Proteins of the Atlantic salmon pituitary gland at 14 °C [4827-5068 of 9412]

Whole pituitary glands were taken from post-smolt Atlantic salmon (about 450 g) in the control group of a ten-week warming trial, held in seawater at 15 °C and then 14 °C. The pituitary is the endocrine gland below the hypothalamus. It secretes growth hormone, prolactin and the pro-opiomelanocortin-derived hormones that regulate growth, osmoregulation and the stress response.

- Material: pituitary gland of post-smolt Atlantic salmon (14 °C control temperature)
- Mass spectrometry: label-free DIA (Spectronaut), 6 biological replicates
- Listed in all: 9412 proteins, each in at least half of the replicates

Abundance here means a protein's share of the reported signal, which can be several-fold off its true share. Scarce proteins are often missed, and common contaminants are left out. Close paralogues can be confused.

gene,protein,amount (ppm),seen in
LOC106581028,Arsenite methyltransferase,15,6/6
sorbs2,Sorbin and SH3 domain-containing protein 2 isoform X1,15,6/6
LOC106603692,non-specific serine/threonine protein kinase,15,5/6
mrpl17,"39S ribosomal protein L17, mitochondrial",15,6/6
LOC106599451,Brefeldin A-inhibited guanine nucleotide-exchange protein 1-like isoform X1,15,6/6
LOC106577007,Multiple inositol polyphosphate phosphatase 1,15,6/6
LOC106578995,MMS19 nucleotide excision repair protein,15,6/6
PLST,Plasticin,15,6/6
sorl1,Sortilin-related receptor,15,5/6
slc25a21,Mitochondrial 2-oxodicarboxylate carrier,15,6/6
wdr11,WD repeat-containing protein 11 isoform X1,15,6/6
LOC106610788,Protein SCAF8-like isoform X1,15,6/6
LOC106590204,Ras-related protein Ral-A isoform X1,15,6/6
rcan3,Calcipressin-3 isoform X1,15,5/6
LOC106572020,ATPase family AAA domain-containing protein 3-like,15,6/6
LOC106580766,Transcription elongation factor SPT5,15,6/6
LOC106566602,Protein FAM208A-like isoform X1,15,5/6
LOC106601004,Zinc finger protein 839 isoform X1,15,5/6
STX7,Syntaxin-7,15,6/6
LOC106602756,Succinate--CoA ligase,15,6/6
LOC100194705,Methionine aminopeptidase 2,15,6/6
LOC106572416,Polypyrimidine tract-binding protein 3-like,15,6/6
LOC106610712,ADP-dependent glucokinase-like,15,6/6
papolg,polynucleotide adenylyltransferase,15,6/6
LOC106572191,Angiopoietin-related protein 7-like,15,5/6
LOC106609227,Dynamin-1-like protein isoform X1,15,5/6
LOC106608653,Coronin,15,6/6
LOC106574219,receptor protein-tyrosine kinase,15,6/6
LOC106562409,Sorting nexin-1-like isoform X1,15,6/6
RAYL,GTP-binding protein RAY-like,15,6/6
LOC106607896,WD repeat-containing protein 26-like isoform X1,15,6/6
LOC106570231,Biogenesis of lysosome-related organelles complex 1 subunit 4-like,15,6/6
LOC106605558,Platelet-activating factor acetylhydrolase IB subunit gamma-like isoform X1,15,6/6
LOC106578933,Protein phosphatase 1B-like isoform X1,15,6/6
LOC106580086,Guanine nucleotide-binding protein G(Q) subunit alpha-like,15,6/6
LOC106593185,GTPase IMAP family member 4-like,15,6/6
LOC106581152,Neural cell adhesion molecule 1-like isoform X1,15,5/6
itgav,Integrin alpha-V,15,6/6
LOC106600503,Protein kinase C,15,5/6
LOC106564384,Brain-specific angiogenesis inhibitor 1-associated protein 2-like protein 2,15,5/6
LOC106590389,Corticoliberin-1-like,15,5/6
LOC106613866,Glypican-5-like,15,4/6
LOC106579303,Syntaxin-4-like,15,6/6
LOC106609028,N-alpha-acetyltransferase 40,15,6/6
trip11,Thyroid receptor-interacting protein 11,15,5/6
agmat,"Agmatinase, mitochondrial isoform X1",15,6/6
LOC106561189,FERM domain-containing protein 4A-like isoform X1,15,4/6
LEG3,Galectin,15,6/6
SPHM,N-sulphoglucosamine sulphohydrolase,15,6/6
sardh,"Sarcosine dehydrogenase, mitochondrial",15,6/6
sh3k1,SH3 domain-containing kinase-binding protein 1 isoform X1,15,6/6
LOC106576885,Ubiquitin-like protein ATG12,15,6/6
LOC106597282,Leucine-rich repeat-containing protein 16A-like,15,5/6
mettl18,Histidine protein methyltransferase 1 homolog,15,6/6
GNA1,Glucosamine 6-phosphate N-acetyltransferase,15,6/6
ACOX3,Acyl-coenzyme A oxidase,15,5/6
LOC106578174,Tripartite motif-containing protein 2-like isoform X1,15,5/6
LOC106575945,Tudor domain-containing protein 3,15,6/6
LOC106592035,TNF receptor-associated factor 6-like,15,5/6
mvb12b,Multivesicular body subunit 12B isoform X1,15,6/6
kiaa1324,UPF0577 protein KIAA1324 homolog isoform X1,15,5/6
LOC106608510,Dynactin subunit 6,15,6/6
LOC106562526,Lactadherin-like isoform X1,15,6/6
LOC106568185,PDZ and LIM domain protein 5-like isoform X1,15,6/6
PPA6,Lysophosphatidic acid phosphatase type 6,15,6/6
LOC106578518,RNA-binding protein 42,14,6/6
LOC106565257,Plexin-B1-like isoform X1,14,6/6
TMM43,Transmembrane protein 43,14,6/6
LOC106613933,Phospholipid-transporting ATPase,14,6/6
LOC106575862,Uncharacterized protein LOC106575862,14,6/6
rad50,DNA repair protein RAD50,14,6/6
LOC106608368,Neuroblastoma-amplified sequence-like,14,5/6
LOC106587249,"Methylmalonyl-CoA epimerase, mitochondrial-like isoform X1",14,5/6
LOC106570248,polynucleotide adenylyltransferase,14,5/6
sepp1,Selenoprotein P,14,6/6
LOC106611655,Catenin delta-1-like,14,6/6
mapk10,Stress-activated protein kinase JNK,14,5/6
LOC106560576,Nuclear receptor subfamily 2 group F member 6-like isoform X1,14,6/6
LOC106584527,Ferritin,14,6/6
LOC106589831,"Serine protease HTRA2, mitochondrial-like isoform X1",14,6/6
LOC106599107,Complement C1q-like protein 2,14,5/6
LOC106578560,Kinesin-like protein,14,6/6
LOC106583630,aminoacyl-tRNA hydrolase,14,6/6
CRIP2,Cysteine-rich protein 2,14,6/6
mina,Bifunctional lysine-specific demethylase and histidyl-hydroxylase,14,6/6
LOC106588800,Hyccin-like isoform X1,14,6/6
MGST3,Microsomal glutathione S-transferase 3,14,5/6
MCM2,DNA replication licensing factor MCM2,14,6/6
suox,sulfite oxidase,14,6/6
ralbp1,RalA-binding protein 1,14,6/6
MRE11,Double-strand break repair protein,14,6/6
LOC106571265,Crooked neck-like protein 1,14,6/6
LOC106573351,Amino acid transporter,14,6/6
FLJXX,Sugar kinase FLJ10986 homolog,14,6/6
pm20d2,Peptidase M20 domain-containing protein 2,14,5/6
LOC106577496,Actin-binding LIM protein 2-like isoform X1,14,6/6
LOC106579633,Nectin-1-like,14,5/6
LOC106590032,N-chimaerin-like isoform X1,14,6/6
LOC106601508,SH3 and multiple ankyrin repeat domains protein 1-like,14,3/6
PFD3,Prefoldin subunit 3,14,6/6
LOC106570580,Hyccin-like isoform X1,14,6/6
LOC106582457,Serine/threonine-protein kinase 24-like,14,6/6
LOC106560895,Peroxisomal trans-2-enoyl-CoA reductase,14,6/6
LOC106608270,Vacuolar protein sorting-associated protein 18 homolog,14,6/6
RENR,Renin receptor,14,6/6
SEPT2,Septin,14,6/6
LOC106583463,NCK-interacting protein with SH3 domain-like isoform X1,14,6/6
ikbkap,Elongator complex protein 1,14,6/6
LOC106597322,Probable ubiquitin carboxyl-terminal hydrolase FAF-X,14,6/6
lpcat1,Lysophosphatidylcholine acyltransferase 1 isoform X1,14,5/6
LOC106568892,ATP-binding cassette sub-family D member 3-like isoform X1,14,5/6
LOC106593617,Periplakin-like,14,5/6
LOC100286503,Tensin-1 isoform X1,14,6/6
LOC106582230,Arylsulfatase D-like isoform X1,14,5/6
LOC106579474,MAP7 domain-containing protein 2-like isoform X1,14,5/6
cnot8,poly(A)-specific ribonuclease,14,6/6
nlgn1,Neuroligin-1 isoform X1,14,5/6
LOC106561981,CKLF-like MARVEL transmembrane domain-containing protein 4 isoform X1,14,6/6
glmn,Glomulin isoform X1,14,6/6
neil1,Endonuclease 8-like 1 isoform X1,14,6/6
LOC106609325,10-formyltetrahydrofolate dehydrogenase,14,5/6
LOC106609209,cAMP-dependent protein kinase type II-beta regulatory subunit-like,14,6/6
LOC106602191,phosphatidylinositol-3-phosphatase,14,6/6
LOC106613323,Signal recognition particle receptor subunit beta,14,5/6
CDKAL,tRNA-t(6)A37 methylthiotransferase,14,6/6
LOC106579565,Dipeptidyl aminopeptidase-like protein 6 isoform X1,14,6/6
LOC106613896,FAS-associated factor 1-like isoform X1,14,6/6
LOC106611125,Apolipoprotein B-100-like,14,6/6
hook3,Protein Hook homolog 3,14,6/6
LOC106607273,SH3 and cysteine-rich domain-containing protein 2-like,14,5/6
LOC106588432,Glyceraldehyde-3-phosphate dehydrogenase,14,6/6
TETN,Tetranectin,14,5/6
app,Amyloid-beta A4 protein,14,6/6
LOC106610238,ELMO domain-containing protein 2-like,14,6/6
ACOT8,Acyl-coenzyme A thioesterase 8,14,6/6
LOC106612212,BTB/POZ domain-containing protein KCTD12-like,14,6/6
galns,N-acetylgalactosamine-6-sulfatase,14,6/6
napa,Alpha-soluble NSF attachment protein isoform X1,14,6/6
FL2D,Pre-mRNA-splicing regulator WTAP,14,6/6
LOC106586263,"FERM, RhoGEF and pleckstrin domain-containing protein 1-like isoform X1",14,5/6
LOC106569987,DNA helicase,14,6/6
LOC106561755,CTD small phosphatase-like protein 2-A,14,6/6
RM46,"39S ribosomal protein L46, mitochondrial",14,5/6
LOC106582563,Beta-galactosidase,14,6/6
LOC106580283,BSD domain-containing protein 1-like,14,6/6
CD99,CD99 antigen,14,6/6
dcc,Netrin receptor DCC isoform X1,14,5/6
LOC106600755,Serine/threonine-protein kinase TAO2-like isoform X1,14,6/6
stk39,non-specific serine/threonine protein kinase,14,6/6
LOC106565051,"Cytochrome c1, heme protein, mitochondrial-like",14,6/6
LOC106567919,Purkinje cell protein 4-like isoform X1,14,6/6
LOC106579021,Arf-GAP with dual PH domain-containing protein 1-like isoform X1,14,5/6
LOC106561081,Nucleobindin-2-like,14,5/6
LOC106613377,EH domain-containing protein 2-like,14,6/6
LOC106608994,Phosphofurin acidic cluster sorting protein 1-like isoform X1,14,6/6
LOC106587118,Autophagy-related protein 13,14,6/6
LOC106573503,Tropomyosin alpha-1 chain-like isoform X1,14,6/6
stxbp3,Syntaxin-binding protein 3,14,6/6
DAL1A,Death-associated protein-like 1,14,6/6
LOC106593267,Latrophilin-1-like,14,6/6
LOC106593708,E3 ubiquitin-protein ligase RBBP6-like,14,5/6
LOC106585430,Arrestin domain-containing protein 1-like,14,5/6
LOC106602055,Carboxypeptidase,14,6/6
LOC106585241,"Nitric oxide synthase, brain",14,5/6
LOC106589411,Protein kinase C,14,5/6
VPS25,Vacuolar protein-sorting-associated protein 25,14,6/6
ptpmt1,Phosphatidylglycerophosphatase and protein-tyrosine phosphatase 1 isoform X1,14,6/6
timp3,Metalloproteinase inhibitor 3 isoform X1,14,6/6
LOC106573440,Glycine cleavage system H protein,14,6/6
LOC106580531,U3 small nucleolar ribonucleoprotein protein IMP4-like isoform X1,14,5/6
SGTA,Small glutamine-rich tetratricopeptide repeat-containing protein A,14,6/6
TPRGL,Tumor protein p63-regulated gene 1-like protein,14,5/6
LOC106588702,"NADH dehydrogenase [ubiquinone] iron-sulfur protein 6, mitochondrial",14,6/6
LOC106560416,Ubiquitin carboxyl-terminal hydrolase CYLD-like,14,6/6
LOC106609973,Mannosyl-oligosaccharide glucosidase,14,5/6
LOC106564132,Lysosomal alpha-glucosidase-like,14,6/6
LOC106592795,Endophilin-A1-like,14,5/6
LOC106604312,Ankyrin repeat and KH domain-containing protein 1-like,14,6/6
LOC106560430,Non-specific lipid-transfer protein-like,14,6/6
LOC106569508,Glutamate decarboxylase 1-like isoform X1,14,5/6
CTBP2,C-terminal-binding protein 2,14,6/6
LOC106578659,DnaJ homolog subfamily C member 13-like isoform X1,14,6/6
UTP18,U3 small nucleolar RNA-associated protein 18 homolog,14,6/6
GBRAP,Gamma-aminobutyric acid receptor-associated protein,14,6/6
LOC106576218,"Enoyl-CoA hydratase domain-containing protein 3, mitochondrial-like isoform X1",14,6/6
LOC106583991,SH3-containing GRB2-like protein 3-interacting protein 1,14,5/6
LOC106612664,Transmembrane protein 199-like,14,5/6
LOC106590252,"2,3-dehydroadipyl-CoA hydratase-like isoform X1",14,6/6
LOC106581929,Collagen alpha-2(V) chain-like,14,6/6
LOC106610942,Transmembrane protein KIAA1109 homolog isoform X1,14,5/6
LOC106580974,Spartin-like isoform X1,14,6/6
LOC106565064,Charged multivesicular body protein 4b,14,6/6
LOC106574742,Ubiquitin-protein ligase E3A,14,6/6
LOC106574896,Cell surface A33 antigen-like,14,5/6
LOC106574738,Peripheral plasma membrane protein CASK-like,14,6/6
LOC106608335,SH3 domain-binding glutamic acid-rich-like protein,14,6/6
LOC106570124,Basic salivary proline-rich protein 4-like,14,6/6
LOC106592481,Sister chromatid cohesion protein PDS5 homolog A-like,14,6/6
TRH,Pro-thyrotropin-releasing hormone,14,5/6
LOC106571168,"Reticulon-4-interacting protein 1 homolog, mitochondrial-like",14,6/6
LOC106610886,Cytosolic 5'-nucleotidase 1A-like isoform X1,14,5/6
LOC106587278,Skin secretory protein xP2-like,14,5/6
LOC106574449,Cytoplasmic protein,14,6/6
LOC100380720,F-actin-capping protein subunit alpha,14,6/6
LOC106599210,Proenkephalin-A-like,14,3/6
saps3,"SAPS domain family, member 3 isoform X1",14,6/6
LOC106569204,Microtubule-associated protein,14,5/6
CCD75,G patch domain-containing protein 11,14,6/6
mtfr1l,Mitochondrial fission regulator,14,6/6
LOC106565354,Serotransferrin,14,5/6
LOC106605806,Cellular retinoic acid-binding protein 2-like,14,6/6
LIN7B,Protein lin-7 homolog,14,5/6
zn576,Zinc finger protein 576 isoform X1,14,6/6
armc8,Armadillo repeat-containing protein 8,14,6/6
ubr7,E3 ubiquitin-protein ligase UBR7 isoform X1,14,6/6
LOC106601742,Ribonucloprotein,14,6/6
dph6,Diphthine--ammonia ligase,14,6/6
LOC106568853,Glypican-5-like isoform X1,14,6/6
LOC106605483,Uncharacterized protein si:dkey-122a22.2 isoform X1,14,6/6
kdelc1,KDEL motif-containing protein 1,14,6/6
LOC106587321,DNA-directed RNA polymerase II subunit GRINL1A,14,6/6
cssa25h2orf76,UPF0538 protein C2orf76 homolog,14,6/6
LOC106561729,Tumor protein p53-inducible protein 11,14,5/6
RM21,"39S ribosomal protein L21, mitochondrial",14,6/6
LOC106601804,ADP-ribosylation factor-binding protein GGA3-like,14,6/6
LOC106564391,Sulfurtransferase,14,6/6
atp2a2,Calcium-transporting ATPase,14,6/6
MST4,Serine/threonine-protein kinase 26-like,14,6/6
dlg1,Disks large homolog 1 isoform X1,14,6/6
LOC100380685,Ectonucleotide pyrophosphatase/phosphodiesterase family member 2 isoform X1,14,6/6
mrps27,"28S ribosomal protein S27, mitochondrial",14,6/6
LEG4,Galectin,14,6/6
parp10,Poly [ADP-ribose] polymerase,14,6/6
LOC106610210,FRAS1-related extracellular matrix protein 2-like,14,6/6
LOC106577312,Galectin,14,6/6
LOC106583189,ER membrane protein complex subunit 3,14,6/6
LOC106601353,Choline transporter-like protein,14,6/6
nek7,Serine/threonine-protein kinase Nek7 isoform X1,14,6/6
LOC106579296,Rho GTPase-activating protein 44-like isoform X1,14,6/6
LOC106607280,5'-nucleotidase,14,6/6
kbtbd11,Kelch repeat and BTB domain-containing protein 11,14,5/6
LOC106592210,WW domain-binding protein 4-like,14,6/6